== 4-hydroxy-2-oxoglutarate aldolase, mitochondrial (HOGA1), Sus scrofa [F1S8X9] ==

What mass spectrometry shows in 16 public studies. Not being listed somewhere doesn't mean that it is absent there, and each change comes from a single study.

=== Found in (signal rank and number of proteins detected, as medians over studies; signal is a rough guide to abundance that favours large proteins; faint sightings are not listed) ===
• kidney | #180 of 3300 (1 study)
• liver | #620 of 3700 (2 studies, 460 to 770)
• glomerulus | #420 of 1400 (1 study)
• heart | #670 of 2400 (1 study)
• heart | #520 of 1400 (1 study)
• heart left ventricle | #900 of 3500 (1 study)
• left ventricle | #1300 of 5000 (1 study)
• right ventricle | #1500 of 5000 (1 study)
• artery | #1100 of 2100 (1 study)
• left atrium | #1800 of 5200 (1 study)
• right atrium | #1800 of 5200 (1 study)
• endometrium | #2800 of 5100 (1 study)
• pancreas | #3400 of 6500 (2 studies, 3000 to 3800)
• lung | #3000 of 4600 (1 study)
• longissimus dorsi muscle | #3300 of 5100 (1 study)
• pituitary gland | #3800 of 6400 (1 study)
• lung | #4100 of 6100 (1 study)

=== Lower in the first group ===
• 6 months vs 0 months old, small-body Lijiang pigs [longissimus dorsi muscle of small-body Lijiang pigs]: quantified only in small 0 mo (n=3)